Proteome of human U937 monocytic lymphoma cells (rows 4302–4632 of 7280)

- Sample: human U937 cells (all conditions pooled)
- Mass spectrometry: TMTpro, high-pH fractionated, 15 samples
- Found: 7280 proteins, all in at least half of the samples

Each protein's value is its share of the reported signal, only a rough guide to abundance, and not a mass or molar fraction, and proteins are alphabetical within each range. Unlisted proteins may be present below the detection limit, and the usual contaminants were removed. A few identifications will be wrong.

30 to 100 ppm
- ABRACL – Costars family protein ABRACL
- ABRAXAS1 – BRCA1-A complex subunit Abraxas 1
- ACP2 – Lysosomal acid phosphatase
- AGTRAP – Type-1 angiotensin II receptor-associated protein
- ALG3 – Dol-P-Man:Man(5)GlcNAc(2)-PP-Dol alpha-1,3-mannosyltransferase
- ALG8 – Dolichyl pyrophosphate Glc1Man9GlcNAc2 alpha-1,3-glucosyltransferase
- ALG9 – Alpha-1,2-mannosyltransferase ALG9
- ANAPC2 – Anaphase-promoting complex subunit 2
- ANKRD46 – Ankyrin repeat domain-containing protein 46
- ANKRD54 – Ankyrin repeat domain-containing protein 54
- AP4B1 – AP-4 complex subunit beta-1
- APOBEC3C – DNA dC->dU-editing enzyme APOBEC-3C
- APOL2 – Apolipoprotein L2
- ARAP3 – Arf-GAP with Rho-GAP domain, ANK repeat and PH domain-containing protein 3
- ARB2A – Cotranscriptional regulator ARB2A
- ARHGAP26 – Rho GTPase-activating protein 26
- ARHGAP27 – Rho GTPase-activating protein 27
- ARHGAP5 – Rho GTPase-activating protein 5
- ARK2N – Protein ARK2N
- ARL6IP1 – ADP-ribosylation factor-like protein 6-interacting protein 1
- ARL8A – ADP-ribosylation factor-like protein 8A
- ARV1 – Protein ARV1
- ASDURF – ASNSD1 upstream open reading frame protein
- ASS1 – Argininosuccinate synthase
- ATE1 – Arginyl-tRNA--protein transferase 1
- ATF7 – Cyclic AMP-dependent transcription factor ATF-7
- ATP2B1 – Plasma membrane calcium-transporting ATPase 1
- ATP6V1F – V-type proton ATPase subunit F
- B3GAT3 – Galactosylgalactosylxylosylprotein 3-beta-glucuronosyltransferase 3
- BAG3 – BAG family molecular chaperone regulator 3
- BAHD1 – Bromo adjacent homology domain-containing 1 protein
- BCL7B – B-cell CLL/lymphoma 7 protein family member B
- BCS1L – Mitochondrial chaperone BCS1
- BEND3 – BEN domain-containing protein 3
- BIRC5 – Baculoviral IAP repeat-containing protein 5
- BLOC1S2 – Biogenesis of lysosome-related organelles complex 1 subunit 2
- BLOC1S3 – Biogenesis of lysosome-related organelles complex 1 subunit 3
- BNIP2 – BCL2/adenovirus E1B 19 kDa protein-interacting protein 2
- BRF1 – Transcription factor IIIB 90 kDa subunit
- BST2 – Bone marrow stromal antigen 2
- C1orf50 – Uncharacterized protein C1orf50
- C2orf49 – Ashwin
- C9orf40 – Uncharacterized protein C9orf40
- CANT1 – Soluble calcium-activated nucleotidase 1
- CASP8AP2 – CASP8-associated protein 2
- CCDC59 – Thyroid transcription factor 1-associated protein 26
- CCDC97 – Coiled-coil domain-containing protein 97
- CCS – Copper chaperone for superoxide dismutase
- CD33 – Myeloid cell surface antigen CD33
- CD4 – T-cell surface glycoprotein CD4
- CD59 – CD59 glycoprotein
- CDAN1 – Codanin-1
- CDC34 – Ubiquitin-conjugating enzyme E2 R1
- CDK5RAP1 – Mitochondrial tRNA methylthiotransferase CDK5RAP1
- CETN3 – Centrin-3
- CGN – Cingulin
- CHMP6 – Charged multivesicular body protein 6
- CHURC1 – Protein Churchill
- CLDND1 – Claudin domain-containing protein 1
- CLEC12A – C-type lectin domain family 12 member A
- COG6 – Conserved oligomeric Golgi complex subunit 6
- COG8 – Conserved oligomeric Golgi complex subunit 8
- COMMD1 – COMM domain-containing protein 1
- COMMD8 – COMM domain-containing protein 8
- COMMD9 – COMM domain-containing protein 9
- CRYL1 – Lambda-crystallin homolog
- CSNK1D – Casein kinase I isoform delta
- CTNND1 – Catenin delta-1
- CUSTOS – Protein CUSTOS
- CUTC – Copper homeostasis protein cutC homolog
- CYRIA – CYFIP-related Rac1 interactor A
- DAD1 – Dolichyl-diphosphooligosaccharide--protein glycosyltransferase subunit DAD1
- DBF4 – Protein DBF4 homolog A
- DCP1B – mRNA-decapping enzyme 1B
- DDHD1 – Phospholipase DDHD1
- DDX59 – Probable ATP-dependent RNA helicase DDX59
- DERL1 – Derlin-1
- DGKE – Diacylglycerol kinase epsilon
- DNAJA4 – DnaJ homolog subfamily A member 4
- DNAJB14 – DnaJ homolog subfamily B member 14
- DNAJB4 – DnaJ homolog subfamily B member 4
- DNPH1 – 5-hydroxymethyl-dUMP N-hydrolase
- DOHH – Deoxyhypusine hydroxylase
- DPH1 – 2-(3-amino-3-carboxypropyl)histidine synthase subunit 1
- DSCC1 – Sister chromatid cohesion protein DCC1
- DYNLRB1 – Dynein light chain roadblock-type 1
- DYNLT1 – Dynein light chain Tctex-type 1
- EEF1AKMT1 – EEF1A lysine methyltransferase 1
- EGLN1 – Egl nine homolog 1
- ELMO2 – Engulfment and cell motility protein 2
- ELOVL1 – Very long chain fatty acid elongase 1
- ELP4 – Elongator complex protein 4
- EPB41L3 – Band 4.1-like protein 3
- ERAL1 – GTPase Era, mitochondrial
- ERCC4 – DNA repair endonuclease XPF
- ERGIC2 – Endoplasmic reticulum-Golgi intermediate compartment protein 2
- ESCO1 – N-acetyltransferase ESCO1
- ETNK1 – Ethanolamine kinase 1
- EXOSC5 – Exosome complex component RRP46
- EZH2 – Histone-lysine N-methyltransferase EZH2
- FAM133B – Protein FAM133B
- FAM193A – Protein FAM193A
- FAM32A – Protein FAM32A
- FBXO28 – F-box only protein 28
- FBXO9 – F-box only protein 9
- FGFR1OP2 – FGFR1 oncogene partner 2
- FKBP1A – Peptidyl-prolyl cis-trans isomerase FKBP1A
- FOXJ3 – Forkhead box protein J3
- FPGS – Folylpolyglutamate synthase, mitochondrial
- GABARAP – Gamma-aminobutyric acid receptor-associated protein
- GAS7 – Growth arrest-specific protein 7
- GEMIN8 – Gem-associated protein 8
- GFI1 – Zinc finger protein Gfi-1
- GLRX – Glutaredoxin-1
- GNAO1 – Guanine nucleotide-binding protein G(o) subunit alpha
- GPAT3 – Glycerol-3-phosphate acyltransferase 3
- GPATCH1 – G patch domain-containing protein 1
- GRAMD1A – Protein Aster-A
- GRK6 – G protein-coupled receptor kinase 6
- GSTCD – Glutathione S-transferase C-terminal domain-containing protein
- GSTM2 – Glutathione S-transferase Mu 2
- GUK1 – Guanylate kinase
- H2BC12L – Histone H2B type F-S
- HAUS2 – HAUS augmin-like complex subunit 2
- HDAC3 – Histone deacetylase 3
- HJURP – Holliday junction recognition protein
- HMGXB4 – HMG domain-containing protein 4
- HS1BP3 – HCLS1-binding protein 3
- HSDL1 – Inactive hydroxysteroid dehydrogenase-like protein 1
- HUS1 – Checkpoint protein HUS1
- ING4 – Inhibitor of growth protein 4
- INTS15 – Integrator complex subunit 15
- IQCB1 – IQ calmodulin-binding motif-containing protein 1
- IRAK1 – Interleukin-1 receptor-associated kinase 1
- IRF3 – Interferon regulatory factor 3
- ISG15 – Ubiquitin-like protein ISG15
- ISG20L2 – Interferon-stimulated 20 kDa exonuclease-like 2
- KCTD5 – BTB/POZ domain-containing protein KCTD5
- KHDC4 – KH homology domain-containing protein 4
- KIAA0930 – Uncharacterized protein KIAA0930
- KIF18B – Kinesin-like protein KIF18B
- KIF26B – Kinesin-like protein KIF26B
- L3MBTL2 – Lethal(3)malignant brain tumor-like protein 2
- LAIR1 – Leukocyte-associated immunoglobulin-like receptor 1
- LDAH – Lipid droplet-associated hydrolase
- LDB1 – LIM domain-binding protein 1
- LRCH3 – DISP complex protein LRCH3
- LRIF1 – Ligand-dependent nuclear receptor-interacting factor 1
- LRRC8C – Volume-regulated anion channel subunit LRRC8C
- LSM3 – U6 snRNA-associated Sm-like protein LSm3
- LYST – Lysosomal-trafficking regulator
- MAN1A2 – Mannosyl-oligosaccharide 1,2-alpha-mannosidase IB
- MANBA – Beta-mannosidase
- MAP2K7 – Dual specificity mitogen-activated protein kinase kinase 7
- MAPK9 – Mitogen-activated protein kinase 9
- MARS2 – Methionine--tRNA ligase, mitochondrial
- MCRS1 – Microspherule protein 1
- MED27 – Mediator of RNA polymerase II transcription subunit 27
- MELTF – Melanotransferrin
- MEMO1 – Protein MEMO1
- METTL16 – RNA N(6)-adenosine-methyltransferase METTL16
- METTL5 – rRNA N(6)-adenosine-methyltransferase METTL5
- MIA2 – Melanoma inhibitory activity protein 2
- MIB1 – E3 ubiquitin-protein ligase MIB1
- MIS12 – Protein MIS12 homolog
- MLLT1 – Protein ENL
- MLST8 – Target of rapamycin complex subunit LST8
- MRPL24 – Large ribosomal subunit protein uL24m
- MRPL40 – Large ribosomal subunit protein mL40
- MRPL57 – Large ribosomal subunit protein mL63
- MRPS12 – Small ribosomal subunit protein uS12m
- MRPS25 – Small ribosomal subunit protein mS25
- MRPS34 – Small ribosomal subunit protein mS34
- MRPS6 – Small ribosomal subunit protein bS6m
- MRS2 – Magnesium transporter MRS2 homolog, mitochondrial
- MSRB2 – Methionine-R-sulfoxide reductase B2, mitochondrial
- MTERF3 – Transcription termination factor 3, mitochondrial
- MTFP1 – Mitochondrial fission process protein 1
- MTMR14 – Phosphatidylinositol-3,5-bisphosphate 3-phosphatase MTMR14
- MUL1 – Mitochondrial ubiquitin ligase activator of NFKB 1
- NDUFB1 – NADH dehydrogenase [ubiquinone] 1 beta subcomplex subunit 1
- NDUFB8 – NADH dehydrogenase [ubiquinone] 1 beta subcomplex subunit 8, mitochondrial
- NEO1 – Neogenin
- NFIC – Nuclear factor 1 C-type
- NFU1 – NFU1 iron-sulfur cluster scaffold homolog, mitochondrial
- NISCH – Nischarin
- NOPCHAP1 – NOP protein chaperone 1
- NPTN – Neuroplastin
- NR2C2AP – Nuclear receptor 2C2-associated protein
- NRM – Nurim
- NSL1 – Kinetochore-associated protein NSL1 homolog
- NT5C – 5'(3')-deoxyribonucleotidase, cytosolic type
- NUBP1 – Cytosolic Fe-S cluster assembly factor NUBP1
- NUP35 – Nucleoporin NUP35
- OGFRL1 – Opioid growth factor receptor-like protein 1
- OPTN – Optineurin
- OXNAD1 – Oxidoreductase NAD-binding domain-containing protein 1
- PAIP2 – Polyadenylate-binding protein-interacting protein 2
- PARG – Poly(ADP-ribose) glycohydrolase
- PASK – PAS domain-containing serine/threonine-protein kinase
- PCBD1 – Pterin-4-alpha-carbinolamine dehydratase
- PEX11B – Peroxisomal membrane protein 11B
- PHACTR4 – Phosphatase and actin regulator 4
- PHKA2 – Phosphorylase b kinase regulatory subunit alpha, liver isoform
- PHLPP1 – PH domain leucine-rich repeat-containing protein phosphatase 1
- PI4KB – Phosphatidylinositol 4-kinase beta
- PIK3CA – Phosphatidylinositol 4,5-bisphosphate 3-kinase catalytic subunit alpha isoform
- PIP4P1 – Type 1 phosphatidylinositol 4,5-bisphosphate 4-phosphatase
- PISD – Phosphatidylserine decarboxylase proenzyme, mitochondrial
- PJA2 – E3 ubiquitin-protein ligase Praja-2
- PLEKHF2 – Pleckstrin homology domain-containing family F member 2
- POLE2 – DNA polymerase epsilon subunit 2
- POLE4 – DNA polymerase epsilon subunit 4
- POLR1D – Protein POLR1D, isoform 2
- POLR2I – DNA-directed RNA polymerase II subunit RPB9
- POLR2L – DNA-directed RNA polymerases I, II, and III subunit RPABC5
- PPM1A – Protein phosphatase 1A
- PPP1CB – Serine/threonine-protein phosphatase PP1-beta catalytic subunit
- PPP1CC – Serine/threonine-protein phosphatase PP1-gamma catalytic subunit
- PPP1R14B – Protein phosphatase 1 regulatory subunit 14B
- PPP2R2D – Serine/threonine-protein phosphatase 2A 55 kDa regulatory subunit B delta isoform
- PPP2R5C – Serine/threonine-protein phosphatase 2A 56 kDa regulatory subunit gamma isoform
- PRMT7 – Protein arginine N-methyltransferase 7
- PTCD1 – Pentatricopeptide repeat-containing protein 1, mitochondrial
- PTGR1 – Prostaglandin reductase 1
- PTGR2 – Prostaglandin reductase 2
- PTP4A2 – Protein tyrosine phosphatase type IVA 2
- PTPRE – Receptor-type tyrosine-protein phosphatase epsilon
- PUDP – Pseudouridine-5'-phosphatase
- Q6ZSR9 – Uncharacterized protein FLJ45252
- QTRT1 – Queuine tRNA-ribosyltransferase catalytic subunit 1
- RAB11A – Ras-related protein Rab-11A
- RAB29 – Ras-related protein Rab-7L1
- RAB5B – Ras-related protein Rab-5B
- RABAC1 – Prenylated Rab acceptor protein 1
- RABL2B – Rab-like protein 2B
- RAD1 – Cell cycle checkpoint protein RAD1
- RALGAPA1 – Ral GTPase-activating protein subunit alpha-1
- RASGRP2 – RAS guanyl-releasing protein 2
- RBX1 – E3 ubiquitin-protein ligase RBX1
- RCHY1 – RING finger and CHY zinc finger domain-containing protein 1
- RECQL4 – ATP-dependent DNA helicase Q4
- RING1 – E3 ubiquitin-protein ligase RING1
- RIOX1 – Ribosomal oxygenase 1
- RLIG1 – RNA ligase 1
- RNF126 – E3 ubiquitin-protein ligase RNF126
- RPE – Ribulose-phosphate 3-epimerase
- RPP14 – Ribonuclease P protein subunit p14
- RPP38 – Ribonuclease P protein subunit p38
- RPS6KB2 – Ribosomal protein S6 kinase beta-2
- RSL24D1 – Probable ribosome biogenesis protein RLP24
- RTN4IP1 – NAD(P)H oxidoreductase RTN4IP1, mitochondrial
- RXRB – Retinoic acid receptor RXR-beta
- SAP130 – Histone deacetylase complex subunit SAP130
- SCAPER – S phase cyclin A-associated protein in the endoplasmic reticulum
- SCLT1 – Sodium channel and clathrin linker 1
- SDHAF3 – Succinate dehydrogenase assembly factor 3, mitochondrial
- SENP5 – Sentrin-specific protease 5
- SETDB1 – Histone-lysine N-methyltransferase SETDB1
- SHPRH – E3 ubiquitin-protein ligase SHPRH
- SLAIN1 – SLAIN motif-containing protein 1
- SLC12A9 – Solute carrier family 12 member 9
- SLC37A4 – Glucose-6-phosphate exchanger SLC37A4
- SLC43A3 – Equilibrative nucleobase transporter 1
- SLC4A2 – Anion exchange protein 2
- SMG8 – Nonsense-mediated mRNA decay factor SMG8
- SMYD3 – Histone-lysine N-methyltransferase SMYD3
- SORBS3 – Vinexin
- SP3 – Transcription factor Sp3
- SS18 – Protein SSXT
- STAP1 – Signal-transducing adaptor protein 1
- STIL – SCL-interrupting locus protein
- STK11 – Serine/threonine-protein kinase STK11
- STK38L – Serine/threonine-protein kinase 38-like
- STX17 – Syntaxin-17
- SYNJ2 – Synaptojanin-2
- TAF10 – Transcription initiation factor TFIID subunit 10
- TAF3 – Transcription initiation factor TFIID subunit 3
- TAF4 – Transcription initiation factor TFIID subunit 4
- TAF7 – Transcription initiation factor TFIID subunit 7
- TAF8 – Transcription initiation factor TFIID subunit 8
- TAOK2 – Serine/threonine-protein kinase TAO2
- TARS3 – Threonine--tRNA ligase 2, cytoplasmic
- TDRD7 – Tudor domain-containing protein 7
- TFCP2 – Alpha-globin transcription factor CP2
- THG1L – Probable tRNA(His) guanylyltransferase
- TIMM23 – Mitochondrial import inner membrane translocase subunit Tim23
- TIPIN – TIMELESS-interacting protein
- TJAP1 – Tight junction-associated protein 1
- TMED5 – Transmembrane emp24 domain-containing protein 5
- TMEM11 – Transmembrane protein 11, mitochondrial
- TMEM65 – Transmembrane protein 65
- TMT1A – Thiol S-methyltransferase TMT1A
- TNFAIP2 – Tumor necrosis factor alpha-induced protein 2
- TOM1 – Target of Myb1 membrane trafficking protein
- TRAPPC5 – Trafficking protein particle complex subunit 5
- TRERF1 – Transcriptional-regulating factor 1
- TRPV2 – Transient receptor potential cation channel subfamily V member 2
- TSC22D3 – TSC22 domain family protein 3
- TSPYL1 – Testis-specific Y-encoded-like protein 1
- TSSC4 – U5 small nuclear ribonucleoprotein TSSC4
- TTC38 – Tetratricopeptide repeat protein 38
- TUBA1A – Tubulin alpha-1A chain
- TXNL4B – Thioredoxin-like protein 4B
- UACA – Uveal autoantigen with coiled-coil domains and ankyrin repeats
- UBE2Q1 – Ubiquitin-conjugating enzyme E2 Q1
- UBE2R2 – Ubiquitin-conjugating enzyme E2 R2
- UBL7 – Ubiquitin-like protein 7
- UBQLN1 – Ubiquilin-1
- UBQLN2 – Ubiquilin-2
- UNC119B – Protein unc-119 homolog B
- UNK – RING finger protein unkempt homolog
- USE1 – Vesicle transport protein USE1
- USP32 – Ubiquitin carboxyl-terminal hydrolase 32
- USP38 – Ubiquitin carboxyl-terminal hydrolase 38
- UXT – Protein UXT
- VRK2 – Serine/threonine-protein kinase VRK2
- WDR37 – WD repeat-containing protein 37
- WDR41 – WD repeat-containing protein 41
- YOD1 – Ubiquitin thioesterase OTU1
- YTHDF1 – YTH domain-containing family protein 1
- ZC4H2 – Zinc finger C4H2 domain-containing protein
- ZCCHC4 – rRNA N(6)-adenosine-methyltransferase ZCCHC4
- ZFAND6 – AN1-type zinc finger protein 6
- ZFYVE1 – Zinc finger FYVE domain-containing protein 1
- ZGPAT – Zinc finger CCCH-type with G patch domain-containing protein
- ZMYM1 – Zinc finger MYM-type protein 1
- ZNF146 – Zinc finger protein OZF
- ZNF217 – Zinc finger protein 217
- ZNF618 – Zinc finger protein 618
- ZNF687 – Zinc finger protein 687